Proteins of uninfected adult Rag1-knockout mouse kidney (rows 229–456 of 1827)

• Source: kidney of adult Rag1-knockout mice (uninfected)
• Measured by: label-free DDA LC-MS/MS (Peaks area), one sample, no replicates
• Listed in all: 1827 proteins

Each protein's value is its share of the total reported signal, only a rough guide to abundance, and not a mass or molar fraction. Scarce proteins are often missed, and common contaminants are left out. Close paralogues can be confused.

| rank | gene | name | amount (%) |
| --- | --- | --- | --- |
| 229 | Hspe1 | 10 kDa heat shock protein, mitochondrial | 0.084 |
| 230 | Taldo1 | Transaldolase | 0.084 |
| 231 | Ndufa10 | NADH dehydrogenase [ubiquinone] 1 alpha subcomplex subunit 10, mitochondrial | 0.084 |
| 232 | Atp6v1b2 | V-type proton ATPase subunit B, brain isoform | 0.083 |
| 233 | Pebp1 | Phosphatidylethanolamine-binding protein 1 | 0.083 |
| 234 | Ndufa4 | Cytochrome c oxidase subunit NDUFA4 | 0.082 |
| 235 | Ndufa8 | NADH dehydrogenase [ubiquinone] 1 alpha subcomplex subunit 8 | 0.08 |
| 236 | Bdh2 | Dehydrogenase/reductase SDR family member 6 | 0.08 |
| 237 | Gsn | Gelsolin | 0.08 |
| 238 | Ppib | Peptidyl-prolyl cis-trans isomerase B | 0.08 |
| 239 | Calb1 | Calbindin | 0.08 |
| 240 | Aldh8a1 | 2-aminomuconic semialdehyde dehydrogenase | 0.078 |
| 241 | Rps3 | Small ribosomal subunit protein uS3 | 0.078 |
| 242 | Pecr | Peroxisomal trans-2-enoyl-CoA reductase | 0.078 |
| 243 | Hsd17b10 | 17beta-hydroxysteroid dehydrogenase type 10/short chain L-3-hydroxyacyl-CoA dehydrogenase | 0.077 |
| 244 | Gdi2 | Rab GDP dissociation inhibitor beta | 0.077 |
| 245 | Glod4 | Glyoxalase domain-containing protein 4 | 0.077 |
| 246 | Ak3 | GTP:AMP phosphotransferase AK3, mitochondrial | 0.077 |
| 247 | Ndufa13 | NADH dehydrogenase [ubiquinone] 1 alpha subcomplex subunit 13 | 0.076 |
| 248 | Slc12a1 | Solute carrier family 12 member 1 | 0.076 |
| 249 | Rpl4 | Large ribosomal subunit protein uL4 | 0.076 |
| 250 | Lmna | Prelamin-A/C | 0.073 |
| 251 | Vwa8 | von Willebrand factor A domain-containing protein 8 | 0.073 |
| 252 | Capg | Capping protein (Actin filament) gelsolin-like | 0.073 |
| 253 | Dync1h1 | Cytoplasmic dynein 1 heavy chain 1 | 0.072 |
| 254 | Sucla2 | Succinate--CoA ligase [ADP-forming] subunit beta, mitochondrial | 0.072 |
| 255 | Sod2 | Superoxide dismutase [Mn], mitochondrial | 0.072 |
| 256 | Bcat2 | Branched-chain-amino-acid aminotransferase | 0.071 |
| 257 | Idh3g | Isocitrate dehydrogenase [NAD] subunit gamma 1, mitochondrial | 0.071 |
| 258 | Qdpr | Dihydropteridine reductase | 0.071 |
| 259 | Flna | Filamin alpha | 0.071 |
| 260 | Acox2 | Peroxisomal acyl-coenzyme A oxidase 2 | 0.071 |
| 261 | Gm4450 | Predicted gene 4450 | 0.07 |
| 262 | Hsd3b4 | NADPH-dependent 3-keto-steroid reductase Hsd3b4 | 0.07 |
| 263 | Mme | Neprilysin | 0.07 |
| 264 | Pfn1 | Profilin-1 | 0.069 |
| 265 | Hnrnpu | Heterogeneous nuclear ribonucleoprotein U | 0.069 |
| 266 | Atp5j2 | ATP synthase subunit f mitochondrial | 0.069 |
| 267 | Uba1 | Ubiquitin-like modifier-activating enzyme 1 | 0.069 |
| 268 | Atp5mf | ATP synthase F(0) complex subunit f, mitochondrial | 0.069 |
| 269 | Gcdh | Glutaryl-CoA dehydrogenase, mitochondrial | 0.068 |
| 270 | Ndufa12 | NADH dehydrogenase [ubiquinone] 1 alpha subcomplex subunit 12 | 0.068 |
| 271 | Atp5mg | ATP synthase F(0) complex subunit g, mitochondrial | 0.068 |
| 272 | Enpep | Glutamyl aminopeptidase | 0.068 |
| 273 | Dlat | Dihydrolipoyllysine-residue acetyltransferase component of pyruvate dehydrogenase complex, mitochondrial | 0.068 |
| 274 | Amacr | Alpha-methylacyl-CoA racemase | 0.068 |
| 275 | Shmt2 | Serine hydroxymethyltransferase, mitochondrial | 0.067 |
| 276 | Atp5f1d | ATP synthase F(1) complex subunit delta, mitochondrial | 0.066 |
| 277 | Phb2 | Prohibitin-2 | 0.065 |
| 278 | Phb1 | Prohibitin 1 | 0.064 |
| 279 | Anxa2 | Annexin A2 | 0.064 |
| 280 | Vim | Vimentin | 0.063 |
| 281 | Ndufs3 | NADH dehydrogenase [ubiquinone] iron-sulfur protein 3, mitochondrial | 0.063 |
| 282 | Bpnt1 | 3'(2'),5'-bisphosphate nucleotidase 1 | 0.062 |
| 283 | C1qbp | Complement component 1 Q subcomponent-binding protein mitochondrial | 0.062 |
| 284 | Lrpprc | Leucine-rich PPR motif-containing protein, mitochondrial | 0.061 |
| 285 | Mtarc2 | Mitochondrial amidoxime reducing component 2 | 0.061 |
| 286 | Kxd1 | KxDL motif-containing protein 1 | 0.061 |
| 287 | Uba52 | Ubiquitin-60S ribosomal protein L40 | 0.061 |
| 288 | Anxa6 | Annexin | 0.06 |
| 289 | Pipox | Peroxisomal sarcosine oxidase | 0.06 |
| 290 | Ephx2 | Bifunctional epoxide hydrolase 2 | 0.059 |
| 291 | Trap1 | Heat shock protein 75 kDa, mitochondrial | 0.059 |
| 292 | Por | NADPH--cytochrome P450 reductase | 0.059 |
| 293 | Adh5 | Alcohol dehydrogenase class-3 | 0.057 |
| 294 | Rpl6 | Large ribosomal subunit protein eL6 | 0.057 |
| 295 | Nipsnap1 | Protein NipSnap homolog 1 | 0.057 |
| 296 | Ywhae | 14-3-3 protein epsilon | 0.057 |
| 297 | Ech1 | Delta(3,5)-Delta(2,4)-dienoyl-CoA isomerase, mitochondrial | 0.057 |
| 298 | Fmo1 | Flavin-containing monooxygenase 1 | 0.057 |
| 299 | Nampt | Nicotinamide phosphoribosyltransferase | 0.057 |
| 300 | Nipsnap2 | Glioblastoma amplified sequence | 0.056 |
| 301 | Thnsl2 | Threonine synthase-like 2 | 0.055 |
| 302 | Pgm3 | Phosphoacetylglucosamine mutase | 0.054 |
| 303 | Adh1 | Alcohol dehydrogenase 1 | 0.054 |
| 304 | Kyat3 | Kynurenine--oxoglutarate transaminase 3 | 0.053 |
| 305 | Ace | Angiotensin-converting enzyme | 0.053 |
| 306 | Me1 | Malic enzyme | 0.053 |
| 307 | Gstz1 | Glutathione transferase zeta 1 (Maleylacetoacetate isomerase) isoform CRA_c | 0.053 |
| 308 | Lrpap1 | Alpha-2-macroglobulin receptor-associated protein | 0.052 |
| 309 | Fabp3 | Fatty acid-binding protein, heart | 0.052 |
| 310 | Slc25a4 | ADP/ATP translocase 1 | 0.052 |
| 311 | Clybl | Citramalyl-CoA lyase, mitochondrial | 0.052 |
| 312 | Q91V76 | Ester hydrolase C11orf54 homolog | 0.051 |
| 313 | Iars2 | Isoleucine--tRNA ligase, mitochondrial | 0.051 |
| 314 | Rpn1 | Dolichyl-diphosphooligosaccharide--protein glycosyltransferase subunit 1 | 0.051 |
| 315 | Grhpr | Glyoxylate reductase/hydroxypyruvate reductase | 0.05 |
| 316 | Hmgcl | Hydroxymethylglutaryl-CoA lyase, mitochondrial | 0.05 |
| 317 | Lonp1 | Lon protease homolog, mitochondrial | 0.05 |
| 318 | Rpl7a | Large ribosomal subunit protein eL8 | 0.05 |
| 319 | Acly | ATP-citrate synthase | 0.05 |
| 320 | Gsta3 | Glutathione S-transferase A3 | 0.049 |
| 321 | Inmt | Indolethylamine N-methyltransferase | 0.049 |
| 322 | Pgm1 | Phosphoglucomutase-1 | 0.049 |
| 323 | Ncl | Nucleolin | 0.049 |
| 324 | Wdr1 | WD repeat-containing protein 1 | 0.049 |
| 325 | Msra | Mitochondrial peptide methionine sulfoxide reductase | 0.049 |
| 326 | Sfxn1 | Sideroflexin-1 | 0.048 |
| 327 | Aspdh | Aspartate dehydrogenase domain-containing protein | 0.048 |
| 328 | Ran | GTP-binding nuclear protein Ran | 0.048 |
| 329 | Abcd3 | ATP-binding cassette sub-family D member 3 | 0.048 |
| 330 | Acad11 | Acyl-CoA dehydrogenase family member 11 | 0.048 |
| 331 | Cotl1 | Coactosin-like protein | 0.047 |
| 332 | Dab2 | Disabled homolog 2 | 0.047 |
| 333 | Itgb1 | Integrin beta-1 | 0.047 |
| 334 | Tpm4 | Tropomyosin alpha-4 chain | 0.047 |
| 335 | Gstk1 | Glutathione S-transferase kappa 1 | 0.046 |
| 336 | Dcxr | L-xylulose reductase | 0.046 |
| 337 | Slc25a13 | Electrogenic aspartate/glutamate antiporter SLC25A13, mitochondrial | 0.046 |
| 338 | Fgb | Fibrinogen beta chain | 0.046 |
| 339 | Ndufs4 | NADH dehydrogenase [ubiquinone] iron-sulfur protein 4, mitochondrial | 0.045 |
| 340 | Rpl23a | Large ribosomal subunit protein uL23 | 0.045 |
| 341 | Atpif1 | ATPase inhibitor mitochondrial | 0.045 |
| 342 | Atp5if1 | ATPase inhibitor, mitochondrial | 0.045 |
| 343 | Dmgdh | Dimethylglycine dehydrogenase, mitochondrial | 0.045 |
| 344 | Pgam1 | Phosphoglycerate mutase 1 | 0.044 |
| 345 | Ndufa6 | NADH dehydrogenase [ubiquinone] 1 alpha subcomplex subunit 6 | 0.044 |
| 346 | Mpst | 3-mercaptopyruvate sulfurtransferase | 0.044 |
| 347 | Ndufb9 | NADH dehydrogenase [ubiquinone] 1 beta subcomplex subunit 9 | 0.044 |
| 348 | Ppp1ca | Serine/threonine-protein phosphatase PP1-alpha catalytic subunit | 0.043 |
| 349 | Pdia4 | Protein disulfide-isomerase A4 | 0.043 |
| 350 | Susd2 | Sushi domain-containing protein 2 | 0.043 |
| 351 | Alpl | Alkaline phosphatase, tissue-nonspecific isozyme | 0.043 |
| 352 | H1-0 | Histone H1.0 | 0.042 |
| 353 | Ide | Insulin-degrading enzyme | 0.042 |
| 354 | Psma7 | Proteasome subunit alpha type-7 | 0.042 |
| 355 | Slc4a4 | Electrogenic sodium bicarbonate cotransporter 1 | 0.042 |
| 356 | Dpysl2 | Dihydropyrimidinase-related protein 2 | 0.042 |
| 357 | Iqgap1 | Ras GTPase-activating-like protein IQGAP1 | 0.042 |
| 358 | Rpl13 | Large ribosomal subunit protein eL13 | 0.042 |
| 359 | Rpl5 | Large ribosomal subunit protein uL18 | 0.041 |
| 360 | H3c1 | Histone H3.1 | 0.041 |
| 361 | H3-5 | Histone H3.3C | 0.041 |
| 362 | Ndufs5 | NADH dehydrogenase [ubiquinone] iron-sulfur protein 5 | 0.041 |
| 363 | H3-3a | Histone H3.3 | 0.041 |
| 364 | H3f3a | Histone H3 | 0.041 |
| 365 | Hist2h3c1 | Histone H3.2 | 0.041 |
| 366 | H3c2 | Histone H3.2 | 0.041 |
| 367 | Acox1 | Peroxisomal acyl-coenzyme A oxidase 1 | 0.041 |
| 368 | Tuba4a | Tubulin alpha-4A chain | 0.041 |
| 369 | Myl6 | Myosin light polypeptide 6 | 0.041 |
| 370 | H1-4 | Histone H1.4 | 0.041 |
| 371 | Ndufa2 | NADH dehydrogenase [ubiquinone] 1 alpha subcomplex subunit 2 | 0.041 |
| 372 | Rps2 | Small ribosomal subunit protein uS5 | 0.041 |
| 373 | Mpc2 | Mitochondrial pyruvate carrier 2 | 0.041 |
| 374 | Lactb2 | Endoribonuclease LACTB2 | 0.04 |
| 375 | Rpl10a | Ribosomal protein | 0.04 |
| 376 | Ak4 | Adenylate kinase 4, mitochondrial | 0.04 |
| 377 | Gm20425 | Predicted gene 20425 | 0.039 |
| 378 | Mmut | Methylmalonyl-CoA mutase, mitochondrial | 0.039 |
| 379 | Slc3a2 | Amino acid transporter heavy chain SLC3A2 | 0.039 |
| 380 | Gm11361 |  | 0.039 |
| 381 | Eif5a | Eukaryotic translation initiation factor 5A | 0.039 |
| 382 | Gm10260 | Predicted gene 10260 | 0.039 |
| 383 | Rps18 | Small ribosomal subunit protein uS13 | 0.039 |
| 384 | Atp6v1h | V-type proton ATPase subunit H | 0.038 |
| 385 | Uqcr10 | Cytochrome b-c1 complex subunit 9 | 0.038 |
| 386 | Cpt1a | Carnitine O-palmitoyltransferase 1, liver isoform | 0.038 |
| 387 | Dpp4 | Dipeptidyl peptidase 4 | 0.038 |
| 388 | Slc25a12 | Electrogenic aspartate/glutamate antiporter SLC25A12, mitochondrial | 0.038 |
| 389 | Mpc1 | Mitochondrial pyruvate carrier 1 | 0.038 |
| 390 | Calm2 | Calmodulin-2 | 0.037 |
| 391 | Pacsin2 | Protein kinase C and casein kinase substrate in neurons protein 2 | 0.037 |
| 392 | Prodh | Proline dehydrogenase 1, mitochondrial | 0.037 |
| 393 | Calm3 | Calmodulin-3 | 0.037 |
| 394 | Calm1 | Calmodulin-1 | 0.037 |
| 395 | Gstt2 | Glutathione S-transferase theta-2 | 0.037 |
| 396 | Eef1g | Elongation factor 1-gamma | 0.037 |
| 397 | Aldh5a1 | Succinate-semialdehyde dehydrogenase, mitochondrial | 0.037 |
| 398 | Rpl7 | Large ribosomal subunit protein uL30 | 0.036 |
| 399 | Cubn | Cubilin | 0.036 |
| 400 | Apeh | Acylamino-acid-releasing enzyme | 0.036 |
| 401 | Cox6c | Cytochrome c oxidase subunit 6C | 0.036 |
| 402 | Ugt3a2 | UDP-glucuronosyltransferase 3A2 | 0.036 |
| 403 | Tagln2 | Transgelin-2 | 0.036 |
| 404 | Actr2 | Actin-related protein 2 | 0.036 |
| 405 | Nherf1 | Na(+)/H(+) exchange regulatory cofactor NHE-RF1 | 0.035 |
| 406 | Dao | D-amino-acid oxidase | 0.035 |
| 407 | Acy1 | Aminoacylase-1 | 0.035 |
| 408 | Tubb2a | Tubulin beta-2A chain | 0.035 |
| 409 | Got1 | Aspartate aminotransferase, cytoplasmic | 0.035 |
| 410 | Xylb | Xylulose kinase | 0.035 |
| 411 | Oplah | 5-oxoprolinase | 0.035 |
| 412 | Fgg | Fibrinogen gamma chain | 0.035 |
| 413 | Haao | 3-hydroxyanthranilate 3,4-dioxygenase | 0.034 |
| 414 | Cmpk1 | UMP-CMP kinase | 0.034 |
| 415 | Ctnna1 | Catenin alpha-1 | 0.034 |
| 416 | Rab7a | Ras-related protein Rab-7a | 0.034 |
| 417 | Cfl1 | Cofilin-1 | 0.034 |
| 418 | Rpl17 | Large ribosomal subunit protein uL22 | 0.033 |
| 419 | Rps13 | 40S ribosomal protein S13 | 0.033 |
| 420 | Rdx | Radixin | 0.033 |
| 421 | Nceh1 | Neutral cholesterol ester hydrolase 1 | 0.033 |
| 422 | Vdac2 | Voltage-dependent anion-selective channel protein 2 | 0.033 |
| 423 | Actr3 | Actin-related protein 3 | 0.032 |
| 424 | Abcg2 | ATP-binding cassette sub-family G member 2 | 0.032 |
| 425 | Tubb5 | Tubulin beta-5 chain | 0.032 |
| 426 | Pitrm1 | Presequence protease, mitochondrial | 0.032 |
| 427 | Atp5f1e | ATP synthase F(1) complex subunit epsilon, mitochondrial | 0.032 |
| 428 | Pdxk | Pyridoxal kinase | 0.032 |
| 429 | Adk | Adenosine kinase | 0.032 |
| 430 | Rps4x | Small ribosomal subunit protein eS4 | 0.031 |
| 431 | Galm | Galactose mutarotase | 0.031 |
| 432 | Pcbd1 | Pterin-4-alpha-carbinolamine dehydratase | 0.031 |
| 433 | Rps19 | Small ribosomal subunit protein eS19 | 0.031 |
| 434 | Rps3a | Small ribosomal subunit protein eS1 | 0.031 |
| 435 | Hpd | 4-hydroxyphenylpyruvate dioxygenase | 0.031 |
| 436 | Hnrnpd | Heterogeneous nuclear ribonucleoprotein D0 | 0.031 |
| 437 | Ganab | Neutral alpha-glucosidase AB | 0.031 |
| 438 | Slc25a10 | Mitochondrial dicarboxylate carrier | 0.031 |
| 439 | Slc22a12 | Solute carrier family 22 (Organic anion/cation transporter) member 12 isoform CRA_b | 0.03 |
| 440 | Blvrb | Flavin reductase (NADPH) | 0.03 |
| 441 | Ca3 | Carbonic anhydrase 3 | 0.03 |
| 442 | Dglucy | D-glutamate cyclase, mitochondrial | 0.03 |
| 443 | Ehd4 | EH domain-containing protein 4 | 0.03 |
| 444 | Ndufb10 | NADH dehydrogenase [ubiquinone] 1 beta subcomplex subunit 10 | 0.03 |
| 445 | Rpl3 | Large ribosomal subunit protein uL3 | 0.03 |
| 446 | Apoa1 | Apolipoprotein A-I | 0.03 |
| 447 | Hdlbp | Vigilin | 0.03 |
| 448 | Gss | Glutathione synthetase | 0.03 |
| 449 | Tmed10 | Transmembrane emp24 domain-containing protein 10 | 0.029 |
| 450 | Cryzl2 | Quinone oxidoreductase-like protein 2 | 0.029 |
| 451 | Cct6a | T-complex protein 1 subunit zeta | 0.029 |
| 452 | Gstt1 | Glutathione S-transferase theta-1 | 0.029 |
| 453 | Tst | Thiosulfate sulfurtransferase | 0.029 |
| 454 | Mpp1 | 55 kDa erythrocyte membrane protein | 0.029 |
| 455 | Pls1 | Plastin-1 | 0.029 |
| 456 | Ctsd | Cathepsin D | 0.029 |